== Plasmodium falciparum ATP synthase-associated protein, putative (PF3D7_1142800) ==

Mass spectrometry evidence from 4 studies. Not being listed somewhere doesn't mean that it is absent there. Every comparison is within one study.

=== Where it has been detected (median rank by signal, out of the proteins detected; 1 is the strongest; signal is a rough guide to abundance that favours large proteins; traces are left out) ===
gametocytes: no. 310 of 4300 (1 study)
stage V gametocytes: no. 500 of 2300 (1 study)
cultured cells: no. 1200 of 3800 (2 studies, 600 to 1900)
asexual blood stage (Plasmodium falciparum with Homo sapiens): no. 3800 of 5900 (1 study)

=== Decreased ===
GD1 knockout vs wild type, day 5 [Plasmodium falciparum gametocytes in cultured human red blood cells]: 1.8× (n=5)